**sart-1 – SNU (Yeast Small NUclear ribonucleoprotein associated) homolog in Caenorhabditis elegans**

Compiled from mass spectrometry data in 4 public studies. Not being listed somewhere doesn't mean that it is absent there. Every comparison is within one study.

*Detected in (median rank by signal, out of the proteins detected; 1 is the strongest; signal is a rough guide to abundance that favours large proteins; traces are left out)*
whole animal | #1900 of 6000 (1 study)
gonad | #1300 of 2500 (1 study)

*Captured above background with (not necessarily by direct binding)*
streptavidin pull-downs of biotinylated proteins from whole Caenorhabditis elegans animals; DAF-16::TurboID pull-down in daf-2(e1370) vs control line pull-down: 54-fold (n=3)
TurboID proximity-labelling pull-downs from adult Caenorhabditis elegans; TurboID::NPP-14 pull-down vs TurboID::PIE-1 3'UTR control: 2-fold (n=3)

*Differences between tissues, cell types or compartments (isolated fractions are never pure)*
Caenorhabditis elegans; gonad vs intestine, tissue pooled from five worms: 9.4-fold higher (n=4)